**Plasmodium falciparum PF3D7_0113000, Glutamic acid-rich protein GARP**

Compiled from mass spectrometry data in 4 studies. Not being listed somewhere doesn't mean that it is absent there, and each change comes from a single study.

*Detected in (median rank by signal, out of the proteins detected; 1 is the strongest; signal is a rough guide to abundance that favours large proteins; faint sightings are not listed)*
• cultured cells (Plasmodium falciparum with Homo sapiens) [rank 530 of 2500 (1 study)]
• asexual blood stage (Plasmodium falciparum with Homo sapiens) [rank 1500 of 5900 (1 study)]
• cultured cells [rank 1500 of 3800 (2 studies, 770 to 2200)]

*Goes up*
• DPL deletion vs wild type, day 9 — Plasmodium falciparum IGP2 gametocytes in cultured human red blood cells — 1.9x (n=4)